**Mlf2 (Myeloid leukemia factor 2), Rattus norvegicus**

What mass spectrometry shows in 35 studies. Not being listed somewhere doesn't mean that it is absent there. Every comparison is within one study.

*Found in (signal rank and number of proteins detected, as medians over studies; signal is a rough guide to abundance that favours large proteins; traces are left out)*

  frontal cortex	no. 1200 of 4800 (1 study)
  visual cortex	no. 920 of 1900 (1 study)
  neocortex	no. 1300 of 3300 (1 study)
  heart	no. 1900 of 6400 (3 studies, 1500 to 3000)
  cerebral cortex	no. 1500 of 3900 (1 study)
  cerebellum molecular layer	no. 1900 of 5100 (1 study)
  kidney tubules	no. 2100 of 5900 (1 study)
  PC12 cells	no. 1800 of 3900 (1 study)
  medial amygdala	no. 1900 of 4500 (1 study)
  medial prefrontal cortex	no. 2000 of 4500 (1 study)
  hippocampus	no. 2100 of 4800 (7 studies, 1400 to 3100)
  cortical neurons	no. 2200 of 4700 (1 study)
  heart left ventricle	no. 2000 of 3900 (1 study)
  brain	no. 2200 of 3900 (3 studies, 1800 to 2700)
  cerebellar white matter	no. 2600 of 4900 (1 study)
  nucleus accumbens	no. 2900 of 5900 (2 studies, 1400 to 4400)
  trigeminal ganglion	no. 2700 of 4800 (1 study)
  heart primordium	no. 3400 of 7200 (1 study)
  kidney	no. 3500 of 7300 (3 studies, 3300 to 3900)
  primitive heart tube	no. 3700 of 7100 (1 study)
  glomerulus	no. 3500 of 6200 (1 study)
  spinal cord	no. 3900 of 6700 (2 studies, 3300 to 4400)
  lung	no. 4600 of 7600 (2 studies, 3600 to 5600)
  NR8383 cells	no. 4100 of 6000 (1 study)
  cultured neuronal cells	no. 4300 of 6300 (1 study)
  INS-1E cells	no. 5800 of 10000 (1 study)

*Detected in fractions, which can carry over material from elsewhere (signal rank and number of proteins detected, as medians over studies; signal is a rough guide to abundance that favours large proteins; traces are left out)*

  brain, synaptic vesicles	no. 770 of 3200 (1 study)

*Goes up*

  Tbx18 transduction vs GFP transduction [neonatal rat ventricular myocytes in culture]: 2x (n=5)

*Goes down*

  thapsigargin 200 nM (16 h) vs untreated [rat INS-1E insulinoma cells]: 2.8x (n=2)
  thapsigargin 200 nM (24 h) vs untreated [rat INS-1E insulinoma cells]: 2.8x (n=2)
  iE-DAP with CDX vs iE-DAP alone [rat alveolar macrophage NR8383 cells]: 1.5x (n=4)
  cryoapplication spinal cord injury site vs intact (15 h) [spinal cord of adult Sprague-Dawley rats]: 1.7x (n=2)

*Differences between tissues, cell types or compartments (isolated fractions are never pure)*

  tubules vs glomeruli, after ex vivo perifusion [Rattus norvegicus]: 3x higher (n=3)